## Proteome of blood plasma from healthy human donors (1 to 179 of 358)

Undepleted blood plasma from healthy people, collected as controls in a study of VWA1-related neuromyopathy, was digested and measured by data-independent mass spectrometry. VWA1 encodes WARP, an extracellular matrix protein whose loss causes a combined nerve and muscle disorder. Plasma protein content spans many orders of magnitude, so measurements without depletion mainly capture the abundant secreted proteins.

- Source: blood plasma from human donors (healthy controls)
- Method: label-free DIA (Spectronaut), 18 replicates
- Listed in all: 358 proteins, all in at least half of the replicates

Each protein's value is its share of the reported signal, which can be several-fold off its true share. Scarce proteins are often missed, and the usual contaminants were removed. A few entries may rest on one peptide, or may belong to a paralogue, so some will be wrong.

| symbol | name | abundance (ppm) |
| --- | --- | --- |
| ALB | Albumin | 430000 |
| IGHG1 | Immunoglobulin heavy constant gamma 1 | 130000 |
| APOA1 | Apolipoprotein A-I | 37000 |
| HP | Haptoglobin | 37000 |
| IGKC | Immunoglobulin kappa constant | 34000 |
| TF | Serotransferrin | 27000 |
| IGHA1 | Immunoglobulin heavy constant alpha 1 | 24000 |
| FGB | Fibrinogen beta chain | 22000 |
| IGHG2 | Immunoglobulin heavy constant gamma 2 | 18000 |
| SERPINA1 | Alpha-1-antitrypsin | 18000 |
| FGG | Fibrinogen gamma chain | 14000 |
| HPX | Hemopexin | 11000 |
| C3 | Complement C3 | 11000 |
| A2M | Alpha-2-macroglobulin | 9700 |
| IGLL5 | Immunoglobulin lambda-like polypeptide 5 | 9700 |
| IGHM | Immunoglobulin heavy constant mu | 8500 |
| FGA | Fibrinogen alpha chain | 8100 |
| ORM1 | Alpha-1-acid glycoprotein 1 | 5300 |
| IGLV1-44 | Immunoglobulin lambda variable 1-44 | 5100 |
| SERPINA3 | Alpha-1-antichymotrypsin | 4600 |
| SERPING1 | Plasma protease C1 inhibitor | 4300 |
| TTR | Transthyretin | 4000 |
| KNG1 | Kininogen-1 | 4000 |
| AHSG | Alpha-2-HS-glycoprotein | 3900 |
| IGKV3-20 | Immunoglobulin kappa variable 3-20 | 3800 |
| APOA4 | Apolipoprotein A-IV | 3600 |
| VTN | Vitronectin | 3100 |
| APOB | Apolipoprotein B-100 | 3000 |
| A1BG | Alpha-1B-glycoprotein | 2900 |
| IGHG3 | Immunoglobulin heavy constant gamma 3 | 2900 |
| GC | Vitamin D-binding protein | 2800 |
| IGKV4-1 | Immunoglobulin kappa variable 4-1 | 2700 |
| ITIH4 | Inter-alpha-trypsin inhibitor heavy chain H4 | 2700 |
| APOC3 | Apolipoprotein C-III | 2400 |
| CP | Ceruloplasmin | 2400 |
| SERPINC1 | Antithrombin-III | 2200 |
| IGKV3D-20 | Immunoglobulin kappa variable 3D-20 | 2200 |
| PLG | Plasminogen | 2100 |
| IGHV3-74 | Immunoglobulin heavy variable 3-74 | 2100 |
| ITIH2 | Inter-alpha-trypsin inhibitor heavy chain H2 | 2000 |
| CFB | Complement factor B | 1800 |
| IGHG4 | Immunoglobulin heavy constant gamma 4 | 1800 |
| F2 | Prothrombin | 1700 |
| HRG | Histidine-rich glycoprotein | 1600 |
| RBP4 | Retinol-binding protein 4 | 1600 |
| ORM2 | Alpha-1-acid glycoprotein 2 | 1600 |
| AZGP1 | Zinc-alpha-2-glycoprotein | 1500 |
| HBB | Hemoglobin subunit beta | 1400 |
| CFH | Complement factor H | 1400 |
| CLU | Clusterin | 1400 |
| ITIH1 | Inter-alpha-trypsin inhibitor heavy chain H1 | 1400 |
| IGHV3-7 | Immunoglobulin heavy variable 3-7 | 1400 |
| APOA2 | Apolipoprotein A-II | 1300 |
| APCS | Serum amyloid P-component | 1200 |
| SERPIND1 | Heparin cofactor 2 | 1200 |
| APOE | Apolipoprotein E | 980 |
| SAA4 | Serum amyloid A-4 protein | 960 |
| C1QC | Complement C1q subcomponent subunit C | 940 |
| HBA1 | Hemoglobin subunit alpha | 940 |
| AFM | Afamin | 920 |
| APOH | Beta-2-glycoprotein 1 | 920 |
| GSN | Gelsolin | 900 |
| AMBP | Protein AMBP | 870 |
| AGT | Angiotensinogen | 870 |
| IGKV1-5 | Immunoglobulin kappa variable 1-5 | 870 |
| IGHV6-1 | Immunoglobulin heavy variable 6-1 | 840 |
| PON1 | Serum paraoxonase/arylesterase 1 | 830 |
| IGHV2-70D | Immunoglobulin heavy variable 2-70D | 820 |
| APOC1 | Apolipoprotein C-I | 770 |
| PZP | Pregnancy zone protein | 750 |
| IGLV1-47 | Immunoglobulin lambda variable 1-47 | 740 |
| SERPINF2 | Alpha-2-antiplasmin | 740 |
| C9 | Complement component C9 | 740 |
| IGHV3-49 | Immunoglobulin heavy variable 3-49 | 700 |
| IGHA2 | Immunoglobulin heavy constant alpha 2 | 690 |
| IGKV3D-15 | Immunoglobulin kappa variable 3D-15 | 680 |
| LRG1 | Leucine-rich alpha-2-glycoprotein | 660 |
| C5 | Complement C5 | 650 |
| C4B | Complement C4-B | 650 |
| IGKV1-16 | Immunoglobulin kappa variable 1-16 | 640 |
| IGHV5-51 | Immunoglobulin heavy variable 5-51 | 610 |
| APOM | Apolipoprotein M | 610 |
| CFI | Complement factor I | 590 |
| JCHAIN | Immunoglobulin J chain | 590 |
| C1S | Complement C1s subcomponent | 570 |
| C4BPA | C4b-binding protein alpha chain | 560 |
| CD5L | CD5 antigen-like | 550 |
| CSF1R | Macrophage colony-stimulating factor 1 receptor | 540 |
| LPA | Apolipoprotein(a) | 540 |
| FN1 | Fibronectin | 510 |
| F12 | Coagulation factor XII | 450 |
| PROS1 | Vitamin K-dependent protein S | 430 |
| SERPINF1 | Pigment epithelium-derived factor | 430 |
| SERPINA4 | Kallistatin | 420 |
| LUM | Lumican | 420 |
| APOC2 | Apolipoprotein C-II | 410 |
| C4A | Complement C4-A | 400 |
| KLKB1 | Plasma kallikrein | 380 |
| IGKV2-24 | Immunoglobulin kappa variable 2-24 | 370 |
| C1QB | Complement C1q subcomponent subunit B | 340 |
| IGLV1-40 | Immunoglobulin lambda variable 1-40 | 340 |
| C6 | Complement component C6 | 320 |
| IGLV1-51 | Immunoglobulin lambda variable 1-51 | 310 |
| CPN2 | Carboxypeptidase N subunit 2 | 300 |
| C7 | Complement component C7 | 290 |
| IGLV8-61 | Immunoglobulin lambda variable 8-61 | 290 |
| C1R | Complement C1r subcomponent | 280 |
| SERPINA6 | Corticosteroid-binding globulin | 280 |
| C1QA | Complement C1q subcomponent subunit A | 270 |
| C4BPB | C4b-binding protein beta chain | 260 |
| C8B | Complement component C8 beta chain | 250 |
| IGFALS | Insulin-like growth factor-binding protein complex acid labile subunit | 250 |
| IGLV2-8 | Immunoglobulin lambda variable 2-8 | 240 |
| C2 | Complement C2 | 230 |
| C8G | Complement component C8 gamma chain | 230 |
| PGLYRP2 | N-acetylmuramoyl-L-alanine amidase | 230 |
| IGKV3D-7 | Immunoglobulin kappa variable 3D-7 | 230 |
| CPB2 | Carboxypeptidase B2 | 230 |
| F10 | Coagulation factor X | 220 |
| ERN1 | Serine/threonine-protein kinase/endoribonuclease IRE1 | 220 |
| IGHD | Immunoglobulin heavy constant delta | 210 |
| FCN3 | Ficolin-3 | 210 |
| APOC4 | Apolipoprotein C-IV | 210 |
| GPLD1 | Phosphatidylinositol-glycan-specific phospholipase D | 200 |
| ATRN | Attractin | 190 |
| FBLN1 | Fibulin-1 | 190 |
| IGHV5-10-1 | Immunoglobulin heavy variable 5-10-1 | 190 |
| IGLV2-14 | Immunoglobulin lambda variable 2-14 | 170 |
| APOL1 | Apolipoprotein L1 | 150 |
| IGHV3-64D | Immunoglobulin heavy variable 3-64D | 140 |
| SERPINA5 | Plasma serine protease inhibitor | 140 |
| IGKV2-30 | Immunoglobulin kappa variable 2-30 | 140 |
| APOD | Apolipoprotein D | 120 |
| IGKV1-17 | Immunoglobulin kappa variable 1-17 | 120 |
| LCAT | Phosphatidylcholine-sterol acyltransferase | 120 |
| IGLV3-21 | Immunoglobulin lambda variable 3-21 | 110 |
| SELENOP | Selenoprotein P | 110 |
| ECM1 | Extracellular matrix protein 1 | 110 |
| IGFBP3 | Insulin-like growth factor-binding protein 3 | 110 |
| F13B | Coagulation factor XIII B chain | 100 |
| CPN1 | Carboxypeptidase N catalytic chain | 97 |
| IGHV3-15 | Immunoglobulin heavy variable 3-15 | 93 |
| SELL | L-selectin | 93 |
| SERPINA7 | Thyroxine-binding globulin | 90 |
| IGLV9-49 | Immunoglobulin lambda variable 9-49 | 88 |
| IGHV1-2 | Immunoglobulin heavy variable 1-2 | 88 |
| ITIH3 | Inter-alpha-trypsin inhibitor heavy chain H3 | 87 |
| LGALS3BP | Galectin-3-binding protein | 85 |
| BCHE | Cholinesterase | 84 |
| C1RL | Complement C1r subcomponent-like protein | 83 |
| F9 | Coagulation factor IX | 83 |
| TAGLN2 | Transgelin-2 | 81 |
| IGHV1-8 | Immunoglobulin heavy variable 1-8 | 81 |
| IGKV6D-21 | Immunoglobulin kappa variable 6D-21 | 79 |
| CFP | Properdin | 79 |
| IGLV2-18 | Immunoglobulin lambda variable 2-18 | 78 |
| BTD | Biotinidase | 78 |
| FETUB | Fetuin-B | 77 |
| IGHV2-26 | Immunoglobulin heavy variable 2-26 | 76 |
| C8A | Complement component C8 alpha chain | 76 |
| CDH5 | Cadherin-5 | 74 |
| IGHV4-34 | Immunoglobulin heavy variable 4-34 | 73 |
| HABP2 | Factor VII-activating protease | 72 |
| F11 | Coagulation factor XI | 71 |
| CFHR1 | Complement factor H-related protein 1 | 70 |
| CLEC3B | Tetranectin | 70 |
| LBP | Lipopolysaccharide-binding protein | 69 |
| CNDP1 | Beta-Ala-His dipeptidase | 67 |
| FCGR3A | Low affinity immunoglobulin gamma Fc region receptor III-A | 65 |
| IGLV3-25 | Immunoglobulin lambda variable 3-25 | 65 |
| IGHV1-3 | Immunoglobulin heavy variable 1-3 | 65 |
| APOF | Apolipoprotein F | 64 |
| HBD | Hemoglobin subunit delta | 63 |
| SERPINA10 | Protein Z-dependent protease inhibitor | 63 |
| PCYOX1 | Prenylcysteine oxidase 1 | 63 |
| PGK1 | Phosphoglycerate kinase 1 | 62 |
| F13A1 | Coagulation factor XIII A chain | 62 |
| MASP2 | Mannan-binding lectin serine protease 2 | 62 |
| CFHR2 | Complement factor H-related protein 2 | 61 |

Albumin leads, followed by immunoglobulin chains, apolipoprotein A-I, haptoglobin, serotransferrin, fibrinogen chains and alpha-1-antitrypsin, the familiar set of classical plasma proteins made largely by the liver and by plasma cells. Acute-phase proteins such as alpha-1-acid glycoproteins and alpha-1-antichymotrypsin sit in the upper range, while tissue-leakage and signalling proteins like PCSK9 or endothelial protein C receptor appear only far down the list.